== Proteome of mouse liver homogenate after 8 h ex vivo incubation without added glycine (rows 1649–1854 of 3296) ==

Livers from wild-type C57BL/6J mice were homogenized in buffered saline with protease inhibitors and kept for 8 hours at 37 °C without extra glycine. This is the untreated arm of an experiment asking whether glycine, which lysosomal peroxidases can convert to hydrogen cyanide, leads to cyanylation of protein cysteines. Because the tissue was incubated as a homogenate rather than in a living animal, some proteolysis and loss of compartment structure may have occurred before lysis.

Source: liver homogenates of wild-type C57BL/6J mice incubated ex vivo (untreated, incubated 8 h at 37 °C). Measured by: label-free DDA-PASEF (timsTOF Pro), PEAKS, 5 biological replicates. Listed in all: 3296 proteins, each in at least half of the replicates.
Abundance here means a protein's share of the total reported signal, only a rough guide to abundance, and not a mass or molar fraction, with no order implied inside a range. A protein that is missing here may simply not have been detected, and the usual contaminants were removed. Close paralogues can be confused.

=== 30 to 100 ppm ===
{"Gene": "Abca8b", "Protein id": "Q8K440", "Protein name": "ABC-type organic anion transporter ABCA8B"}
{"Gene": "Abcb8", "Protein id": "Q9CXJ4", "Protein name": "Mitochondrial potassium channel ATP-binding subunit"}
{"Gene": "Acacb", "Protein id": "E9Q4Z2", "Protein name": "Acetyl-CoA carboxylase 2"}
{"Gene": "Acp5", "Protein id": "Q05117", "Protein name": "Tartrate-resistant acid phosphatase type 5"}
{"Gene": "Acsm3", "Protein id": "Q3UNX5", "Protein name": "Acyl-coenzyme A synthetase ACSM3, mitochondrial"}
{"Gene": "Afdn", "Protein id": "Q9QZQ1", "Protein name": "Afadin"}
{"Gene": "Agrn", "Protein id": "A2ASQ1", "Protein name": "Agrin"}
{"Gene": "Akr1b8", "Protein id": "P45377", "Protein name": "Aldose reductase-related protein 2"}
{"Gene": "Ankrd17", "Protein id": "Q99NH0", "Protein name": "Ankyrin repeat domain-containing protein 17"}
{"Gene": "Anxa3", "Protein id": "O35639", "Protein name": "Annexin A3"}
{"Gene": "Apoa5", "Protein id": "Q8C7G5", "Protein name": "Apolipoprotein A-V"}
{"Gene": "Apoo", "Protein id": "Q9DCZ4", "Protein name": "MICOS complex subunit Mic26"}
{"Gene": "Armc1", "Protein id": "Q9D7A8", "Protein name": "Armadillo repeat-containing protein 1"}
{"Gene": "Arpc1a", "Protein id": "Q9R0Q6", "Protein name": "Actin-related protein 2/3 complex subunit 1A"}
{"Gene": "Arpc3", "Protein id": "Q9JM76", "Protein name": "Actin-related protein 2/3 complex subunit 3"}
{"Gene": "Asah1", "Protein id": "Q9WV54", "Protein name": "Acid ceramidase"}
{"Gene": "Atg16l1", "Protein id": "Q8C0J2", "Protein name": "Autophagy-related protein 16-1"}
{"Gene": "Atg3", "Protein id": "Q9CPX6", "Protein name": "Ubiquitin-like-conjugating enzyme ATG3"}
{"Gene": "Atp6v1g1", "Protein id": "Q9CR51", "Protein name": "V-type proton ATPase subunit G 1"}
{"Gene": "Azgp1", "Protein id": "Q64726", "Protein name": "Zinc-alpha-2-glycoprotein"}
{"Gene": "Bag3", "Protein id": "Q9JLV1", "Protein name": "BAG family molecular chaperone regulator 3"}
{"Gene": "Bcl2l13", "Protein id": "P59017", "Protein name": "Bcl-2-like protein 13"}
{"Gene": "Brcc3", "Protein id": "P46737", "Protein name": "Lys-63-specific deubiquitinase BRCC36"}
{"Gene": "Brox", "Protein id": "Q8K2Q7", "Protein name": "BRO1 domain-containing protein BROX"}
{"Gene": "C2cd2l", "Protein id": "Q80X80", "Protein name": "Phospholipid transfer protein C2CD2L"}
{"Gene": "C8a", "Protein id": "Q8K182", "Protein name": "Complement component C8 alpha chain"}
{"Gene": "C8b", "Protein id": "Q8BH35", "Protein name": "Complement component C8 beta chain"}
{"Gene": "Ca14", "Protein id": "Q9WVT6", "Protein name": "Carbonic anhydrase 14"}
{"Gene": "Calm1", "Protein id": "P0DP26", "Protein name": "Calmodulin-1"}
{"Gene": "Ccdc93", "Protein id": "Q7TQK5", "Protein name": "Coiled-coil domain-containing protein 93"}
{"Gene": "Cd2ap", "Protein id": "Q9JLQ0", "Protein name": "CD2-associated protein"}
{"Gene": "Cda", "Protein id": "P56389", "Protein name": "Cytidine deaminase"}
{"Gene": "Cdk6", "Protein id": "Q64261", "Protein name": "Cyclin-dependent kinase 6"}
{"Gene": "Chchd3", "Protein id": "Q9CRB9", "Protein name": "MICOS complex subunit Mic19"}
{"Gene": "Chkb", "Protein id": "O55229", "Protein name": "Choline/ethanolamine kinase"}
{"Gene": "Chmp5", "Protein id": "Q9D7S9", "Protein name": "Charged multivesicular body protein 5"}
{"Gene": "Clip1", "Protein id": "Q922J3", "Protein name": "CAP-Gly domain-containing linker protein 1"}
{"Gene": "Clu", "Protein id": "Q06890", "Protein name": "Clusterin"}
{"Gene": "Cmah", "Protein id": "Q61419", "Protein name": "Cytidine monophosphate-N-acetylneuraminic acid hydroxylase"}
{"Gene": "Cobll1", "Protein id": "Q3UMF0", "Protein name": "Cordon-bleu protein-like 1"}
{"Gene": "Col18a1", "Protein id": "P39061", "Protein name": "Collagen alpha-1(XVIII) chain"}
{"Gene": "Col1a2", "Protein id": "Q01149", "Protein name": "Collagen alpha-2(I) chain"}
{"Gene": "Copg2", "Protein id": "Q9QXK3", "Protein name": "Coatomer subunit gamma-2"}
{"Gene": "Cpsf3", "Protein id": "Q9QXK7", "Protein name": "Cleavage and polyadenylation specificity factor subunit 3"}
{"Gene": "Cul3", "Protein id": "Q9JLV5", "Protein name": "Cullin-3"}
{"Gene": "Cyp2b10", "Protein id": "P12791", "Protein name": "Cytochrome P450 2B10"}
{"Gene": "Cyp3a25", "Protein id": "O09158", "Protein name": "Cytochrome P450 3A25"}
{"Gene": "Daam1", "Protein id": "Q8BPM0", "Protein name": "Disheveled-associated activator of morphogenesis 1"}
{"Gene": "Dab2", "Protein id": "P98078", "Protein name": "Disabled homolog 2"}
{"Gene": "Ddah2", "Protein id": "Q99LD8", "Protein name": "Putative hydrolase DDAH2"}
{"Gene": "Ddx19a", "Protein id": "Q61655", "Protein name": "ATP-dependent RNA helicase DDX19A"}
{"Gene": "Des", "Protein id": "P31001", "Protein name": "Desmin"}
{"Gene": "Dgat1", "Protein id": "Q9Z2A7", "Protein name": "Diacylglycerol O-acyltransferase 1"}
{"Gene": "Dhtkd1", "Protein id": "A2ATU0", "Protein name": "2-oxoadipate dehydrogenase complex component E1"}
{"Gene": "Dhx36", "Protein id": "Q8VHK9", "Protein name": "ATP-dependent DNA/RNA helicase DHX36"}
{"Gene": "Dis3", "Protein id": "Q9CSH3", "Protein name": "Exosome complex exonuclease RRP44"}
{"Gene": "Dpm1", "Protein id": "O70152", "Protein name": "Dolichol-phosphate mannosyltransferase subunit 1"}
{"Gene": "Eefsec", "Protein id": "Q9JHW4", "Protein name": "Selenocysteine-specific elongation factor"}
{"Gene": "Eif1", "Protein id": "P48024", "Protein name": "Eukaryotic translation initiation factor 1"}
{"Gene": "Eif2d", "Protein id": "Q61211", "Protein name": "Eukaryotic translation initiation factor 2D"}
{"Gene": "Eif3e", "Protein id": "P60229", "Protein name": "Eukaryotic translation initiation factor 3 subunit E"}
{"Gene": "Elob", "Protein id": "P62869", "Protein name": "Elongin-B"}
{"Gene": "Etf1", "Protein id": "Q8BWY3", "Protein name": "Eukaryotic peptide chain release factor subunit 1"}
{"Gene": "F5", "Protein id": "O88783", "Protein name": "Coagulation factor V"}
{"Gene": "Fadd", "Protein id": "Q61160", "Protein name": "FAS-associated death domain protein"}
{"Gene": "Faf2", "Protein id": "Q3TDN2", "Protein name": "FAS-associated factor 2"}
{"Gene": "Fam114a1", "Protein id": "Q9D281", "Protein name": "Protein Noxp20"}
{"Gene": "Fbxo3", "Protein id": "Q9DC63", "Protein name": "F-box only protein 3"}
{"Gene": "Fcgr2", "Protein id": "P08101", "Protein name": "Low affinity immunoglobulin gamma Fc region receptor II"}
{"Gene": "Flad1", "Protein id": "Q8R123", "Protein name": "FAD synthase"}
{"Gene": "Fndc3a", "Protein id": "Q8BX90", "Protein name": "Fibronectin type-III domain-containing protein 3A"}
{"Gene": "Fth1", "Protein id": "P09528", "Protein name": "Ferritin heavy chain"}
{"Gene": "Fyco1", "Protein id": "Q8VDC1", "Protein name": "FYVE and coiled-coil domain-containing protein 1"}
{"Gene": "Gatd1", "Protein id": "Q8BFQ8", "Protein name": "Glutamine amidotransferase-like class 1 domain-containing protein 1"}
{"Gene": "Gbp3", "Protein id": "Q61107", "Protein name": "Guanylate-binding protein 3"}
{"Gene": "Gc", "Protein id": "P21614", "Protein name": "Vitamin D-binding protein"}
{"Gene": "Ggact", "Protein id": "Q923B0", "Protein name": "Gamma-glutamylaminecyclotransferase"}
{"Gene": "Gjb1", "Protein id": "P28230", "Protein name": "Gap junction beta-1 protein"}
{"Gene": "Gm2a", "Protein id": "Q60648", "Protein name": "Ganglioside GM2 activator"}
{"Gene": "Gorasp2", "Protein id": "Q99JX3", "Protein name": "Golgi reassembly-stacking protein 2"}
{"Gene": "Gpx4", "Protein id": "O70325", "Protein name": "Phospholipid hydroperoxide glutathione peroxidase GPX4"}
{"Gene": "Grsf1", "Protein id": "Q8C5Q4", "Protein name": "G-rich sequence factor 1"}
{"Gene": "Gstm4", "Protein id": "Q8R5I6", "Protein name": "Glutathione S-transferase Mu 4"}
{"Gene": "H2ac25", "Protein id": "Q8BFU2", "Protein name": "Histone H2A type 3"}
{"Gene": "Hcfc1", "Protein id": "Q61191", "Protein name": "Host cell factor 1"}
{"Gene": "Hexb", "Protein id": "P20060", "Protein name": "Beta-hexosaminidase subunit beta"}
{"Gene": "Hnrnph2", "Protein id": "P70333", "Protein name": "Heterogeneous nuclear ribonucleoprotein H2"}
{"Gene": "Hpgd", "Protein id": "Q8VCC1", "Protein name": "15-hydroxyprostaglandin dehydrogenase [NAD(+)]"}
{"Gene": "Htra2", "Protein id": "Q9JIY5", "Protein name": "Serine protease HTRA2, mitochondrial"}
{"Gene": "Iba57", "Protein id": "Q8CAK1", "Protein name": "Iron-sulfur cluster assembly factor IBA57, mitochondrial"}
{"Gene": "Igbp1", "Protein id": "Q61249", "Protein name": "Immunoglobulin-binding protein 1"}
{"Gene": "Itga1", "Protein id": "Q3V3R4", "Protein name": "Integrin alpha-1"}
{"Gene": "Itsn1", "Protein id": "Q9Z0R4", "Protein name": "Intersectin-1"}
{"Gene": "L3hypdh", "Protein id": "Q9CXA2", "Protein name": "Trans-L-3-hydroxyproline dehydratase"}
{"Gene": "Lama5", "Protein id": "Q61001", "Protein name": "Laminin subunit alpha-5"}
{"Gene": "Larp1", "Protein id": "Q6ZQ58", "Protein name": "La-related protein 1"}
{"Gene": "Lrrc47", "Protein id": "Q505F5", "Protein name": "Leucine-rich repeat-containing protein 47"}
{"Gene": "Lsm12", "Protein id": "Q9D0R8", "Protein name": "Protein LSM12"}
{"Gene": "Lum", "Protein id": "P51885", "Protein name": "Lumican"}
{"Gene": "Man1a1", "Protein id": "P45700", "Protein name": "Mannosyl-oligosaccharide 1,2-alpha-mannosidase IA"}
{"Gene": "Man2a1", "Protein id": "P27046", "Protein name": "Alpha-mannosidase 2"}
{"Gene": "Mdp1", "Protein id": "Q9D967", "Protein name": "Magnesium-dependent phosphatase 1"}
{"Gene": "Metap1d", "Protein id": "Q9CPW9", "Protein name": "Methionine aminopeptidase 1D, mitochondrial"}
{"Gene": "Mix23", "Protein id": "Q8R3Q6", "Protein name": "Protein MIX23"}
{"Gene": "Mmab", "Protein id": "Q9D273", "Protein name": "Corrinoid adenosyltransferase MMAB"}
{"Gene": "Mocos", "Protein id": "Q14CH1", "Protein name": "Molybdenum cofactor sulfurase"}
{"Gene": "Mrps34", "Protein id": "Q9JIK9", "Protein name": "Small ribosomal subunit protein mS34"}
{"Gene": "Mtpn", "Protein id": "P62774", "Protein name": "Myotrophin"}
{"Gene": "Mvd", "Protein id": "Q99JF5", "Protein name": "Diphosphomevalonate decarboxylase"}
{"Gene": "Naa15", "Protein id": "Q80UM3", "Protein name": "N-alpha-acetyltransferase 15, NatA auxiliary subunit"}
{"Gene": "Nat8f2", "Protein id": "Q8CHQ9", "Protein name": "N-acetyltransferase family 8 member 2"}
{"Gene": "Ndufaf3", "Protein id": "Q9JKL4", "Protein name": "NADH dehydrogenase [ubiquinone] 1 alpha subcomplex assembly factor 3"}
{"Gene": "Ndufb11", "Protein id": "O09111", "Protein name": "NADH dehydrogenase [ubiquinone] 1 beta subcomplex subunit 11, mitochondrial"}
{"Gene": "Ndufb6", "Protein id": "Q3UIU2", "Protein name": "NADH dehydrogenase [ubiquinone] 1 beta subcomplex subunit 6"}
{"Gene": "Ndufs7", "Protein id": "Q9DC70", "Protein name": "NADH dehydrogenase [ubiquinone] iron-sulfur protein 7, mitochondrial"}
{"Gene": "Necap1", "Protein id": "Q9CR95", "Protein name": "Adaptin ear-binding coat-associated protein 1"}
{"Gene": "Nfu1", "Protein id": "Q9QZ23", "Protein name": "NFU1 iron-sulfur cluster scaffold homolog, mitochondrial"}
{"Gene": "Nsf", "Protein id": "P46460", "Protein name": "Vesicle-fusing ATPase"}
{"Gene": "Nt5c3a", "Protein id": "Q9D020", "Protein name": "Cytosolic 5'-nucleotidase 3A"}
{"Gene": "Nudt16", "Protein id": "Q6P3D0", "Protein name": "U8 snoRNA-decapping enzyme"}
{"Gene": "Optn", "Protein id": "Q8K3K8", "Protein name": "Optineurin"}
{"Gene": "Osbpl1a", "Protein id": "Q91XL9", "Protein name": "Oxysterol-binding protein-related protein 1"}
{"Gene": "Otub1", "Protein id": "Q7TQI3", "Protein name": "Ubiquitin thioesterase OTUB1"}
{"Gene": "Pals2", "Protein id": "Q9JLB0", "Protein name": "Protein PALS2"}
{"Gene": "Papss1", "Protein id": "Q60967", "Protein name": "Bifunctional 3'-phosphoadenosine 5'-phosphosulfate synthase 1"}
{"Gene": "Parp9", "Protein id": "Q8CAS9", "Protein name": "Protein mono-ADP-ribosyltransferase PARP9"}
{"Gene": "Pcna", "Protein id": "P17918", "Protein name": "Proliferating cell nuclear antigen"}
{"Gene": "Pdcd6", "Protein id": "P12815", "Protein name": "Programmed cell death protein 6"}
{"Gene": "Pdxdc1", "Protein id": "Q99K01", "Protein name": "Pyridoxal-dependent decarboxylase domain-containing protein 1"}
{"Gene": "Pfas", "Protein id": "Q5SUR0", "Protein name": "Phosphoribosylformylglycinamidine synthase"}
{"Gene": "Pfkfb1", "Protein id": "P70266", "Protein name": "6-phosphofructo-2-kinase/fructose-2,6-bisphosphatase 1"}
{"Gene": "Plin2", "Protein id": "P43883", "Protein name": "Perilipin-2"}
{"Gene": "Pmpca", "Protein id": "Q9DC61", "Protein name": "Mitochondrial-processing peptidase subunit alpha"}
{"Gene": "Pnpt1", "Protein id": "Q8K1R3", "Protein name": "Polyribonucleotide nucleotidyltransferase 1, mitochondrial"}
{"Gene": "Ppp1r8", "Protein id": "Q8R3G1", "Protein name": "Nuclear inhibitor of protein phosphatase 1"}
{"Gene": "Prodh2", "Protein id": "Q8VCZ9", "Protein name": "Hydroxyproline dehydrogenase"}
{"Gene": "Psmd9", "Protein id": "Q9CR00", "Protein name": "26S proteasome non-ATPase regulatory subunit 9"}
{"Gene": "Ptpn11", "Protein id": "P35235", "Protein name": "Tyrosine-protein phosphatase non-receptor type 11"}
{"Gene": "Pygm", "Protein id": "Q9WUB3", "Protein name": "Glycogen phosphorylase, muscle form"}
{"Gene": "Rab3gap2", "Protein id": "Q8BMG7", "Protein name": "Rab3 GTPase-activating protein non-catalytic subunit"}
{"Gene": "Rab5a", "Protein id": "Q9CQD1", "Protein name": "Ras-related protein Rab-5A"}
{"Gene": "Rab6a", "Protein id": "P35279", "Protein name": "Ras-related protein Rab-6A"}
{"Gene": "Rabgef1", "Protein id": "Q9JM13", "Protein name": "Rab5 GDP/GTP exchange factor"}
{"Gene": "Ran", "Protein id": "P62827", "Protein name": "GTP-binding nuclear protein Ran"}
{"Gene": "Rdh11", "Protein id": "Q9QYF1", "Protein name": "Retinol dehydrogenase 11"}
{"Gene": "Rdh16", "Protein id": "O54909", "Protein name": "Retinol dehydrogenase 16"}
{"Gene": "Rer1", "Protein id": "Q9CQU3", "Protein name": "Protein RER1"}
{"Gene": "Rhot1", "Protein id": "Q8BG51", "Protein name": "Mitochondrial Rho GTPase 1"}
{"Gene": "Rnmt", "Protein id": "Q9D0L8", "Protein name": "mRNA cap guanine-N(7) methyltransferase"}
{"Gene": "Rps18", "Protein id": "P62270", "Protein name": "Small ribosomal subunit protein uS13"}
{"Gene": "Rsu1", "Protein id": "Q01730", "Protein name": "Ras suppressor protein 1"}
{"Gene": "Rtn4ip1", "Protein id": "Q924D0", "Protein name": "NAD(P)H oxidoreductase RTN4IP1, mitochondrial"}
{"Gene": "Scamp1", "Protein id": "Q8K021", "Protein name": "Secretory carrier-associated membrane protein 1"}
{"Gene": "Sec16b", "Protein id": "Q91XT4", "Protein name": "Protein transport protein Sec16B"}
{"Gene": "Sel1l", "Protein id": "Q9Z2G6", "Protein name": "Protein sel-1 homolog 1"}
{"Gene": "Septin11", "Protein id": "Q8C1B7", "Protein name": "Septin-11"}
{"Gene": "Serpina1e", "Protein id": "Q00898", "Protein name": "Alpha-1-antitrypsin 1-5"}
{"Gene": "Serpinf1", "Protein id": "P97298", "Protein name": "Pigment epithelium-derived factor"}
{"Gene": "Serpinf2", "Protein id": "Q61247", "Protein name": "Alpha-2-antiplasmin"}
{"Gene": "Serping1", "Protein id": "P97290", "Protein name": "Plasma protease C1 inhibitor"}
{"Gene": "Sfxn2", "Protein id": "Q925N2", "Protein name": "Sideroflexin-2"}
{"Gene": "Sirt5", "Protein id": "Q8K2C6", "Protein name": "NAD-dependent protein deacylase sirtuin-5, mitochondrial"}
{"Gene": "Slc25a15", "Protein id": "Q9WVD5", "Protein name": "Mitochondrial ornithine transporter 1"}
{"Gene": "Slc25a3", "Protein id": "Q8VEM8", "Protein name": "Solute carrier family 25 member 3"}
{"Gene": "Slc25a4", "Protein id": "P48962", "Protein name": "ADP/ATP translocase 1"}
{"Gene": "Slc3a2", "Protein id": "P10852", "Protein name": "Amino acid transporter heavy chain SLC3A2"}
{"Gene": "Slirp", "Protein id": "Q9D8T7", "Protein name": "SRA stem-loop-interacting RNA-binding protein, mitochondrial"}
{"Gene": "Slmap", "Protein id": "Q3URD3", "Protein name": "Sarcolemmal membrane-associated protein"}
{"Gene": "Smarca2", "Protein id": "Q6DIC0", "Protein name": "SWI/SNF-related matrix-associated actin-dependent regulator of chromatin subfamily A member 2"}
{"Gene": "Smu1", "Protein id": "Q3UKJ7", "Protein name": "WD40 repeat-containing protein SMU1"}
{"Gene": "Snap47", "Protein id": "Q8R570", "Protein name": "Synaptosomal-associated protein 47"}
{"Gene": "Snrpa1", "Protein id": "P57784", "Protein name": "U2 small nuclear ribonucleoprotein A'"}
{"Gene": "Spen", "Protein id": "Q62504", "Protein name": "Msx2-interacting protein"}
{"Gene": "Srp54", "Protein id": "P14576", "Protein name": "Signal recognition particle subunit SRP54"}
{"Gene": "Srrm2", "Protein id": "Q8BTI8", "Protein name": "Serine/arginine repetitive matrix protein 2"}
{"Gene": "Srrt", "Protein id": "Q99MR6", "Protein name": "Serrate RNA effector molecule homolog"}
{"Gene": "Ssrp1", "Protein id": "Q08943", "Protein name": "FACT complex subunit SSRP1"}
{"Gene": "Stau1", "Protein id": "Q9Z108", "Protein name": "Double-stranded RNA-binding protein Staufen homolog 1"}
{"Gene": "Stx4", "Protein id": "P70452", "Protein name": "Syntaxin-4"}
{"Gene": "Sugt1", "Protein id": "Q9CX34", "Protein name": "Protein SGT1 homolog"}
{"Gene": "Supt6h", "Protein id": "Q62383", "Protein name": "Transcription elongation factor SPT6"}
{"Gene": "Synj2bp", "Protein id": "Q9D6K5", "Protein name": "Synaptojanin-2-binding protein"}
{"Gene": "Tapt1", "Protein id": "Q4VBD2", "Protein name": "Transmembrane anterior posterior transformation protein 1"}
{"Gene": "Tat", "Protein id": "Q8QZR1", "Protein name": "Tyrosine aminotransferase"}
{"Gene": "Tmpo", "Protein id": "Q61029", "Protein name": "Lamina-associated polypeptide 2, isoforms beta/delta/epsilon/gamma"}
{"Gene": "Tnks1bp1", "Protein id": "P58871", "Protein name": "182 kDa tankyrase-1-binding protein"}
{"Gene": "Trabd", "Protein id": "Q99JY4", "Protein name": "TraB domain-containing protein"}
{"Gene": "Trim25", "Protein id": "Q61510", "Protein name": "E3 ubiquitin/ISG15 ligase TRIM25"}
{"Gene": "Triobp", "Protein id": "Q99KW3", "Protein name": "TRIO and F-actin-binding protein"}
{"Gene": "Tsc2", "Protein id": "Q61037", "Protein name": "Tuberin"}
{"Gene": "Tsn", "Protein id": "Q62348", "Protein name": "Translin"}
{"Gene": "Txndc17", "Protein id": "Q9CQM5", "Protein name": "Thioredoxin domain-containing protein 17"}
{"Gene": "Uba5", "Protein id": "Q8VE47", "Protein name": "Ubiquitin-like modifier-activating enzyme 5"}
{"Gene": "Ube2m", "Protein id": "P61082", "Protein name": "NEDD8-conjugating enzyme Ubc12"}
{"Gene": "Ubqln4", "Protein id": "Q99NB8", "Protein name": "Ubiquilin-4"}
{"Gene": "Uchl5", "Protein id": "Q9WUP7", "Protein name": "Ubiquitin carboxyl-terminal hydrolase isozyme L5"}
{"Gene": "Ufc1", "Protein id": "Q9CR09", "Protein name": "Ubiquitin-fold modifier-conjugating enzyme 1"}
{"Gene": "Usp10", "Protein id": "P52479", "Protein name": "Ubiquitin carboxyl-terminal hydrolase 10"}
{"Gene": "Vat1", "Protein id": "Q62465", "Protein name": "Synaptic vesicle membrane protein VAT-1 homolog"}
{"Gene": "Vta1", "Protein id": "Q9CR26", "Protein name": "Vacuolar protein sorting-associated protein VTA1 homolog"}
{"Gene": "Wars1", "Protein id": "P32921", "Protein name": "Tryptophan--tRNA ligase, cytoplasmic"}
{"Gene": "Wdfy4", "Protein id": "E9Q2M9", "Protein name": "WD repeat- and FYVE domain-containing protein 4"}
{"Gene": "Wdr33", "Protein id": "Q8K4P0", "Protein name": "pre-mRNA 3' end processing protein WDR33"}
{"Gene": "Xrcc5", "Protein id": "P27641", "Protein name": "X-ray repair cross-complementing protein 5"}
{"Gene": "Zbtb8os", "Protein id": "Q505B7", "Protein name": "Protein archease"}
{"Gene": "Zfr", "Protein id": "O88532", "Protein name": "Zinc finger RNA-binding protein"}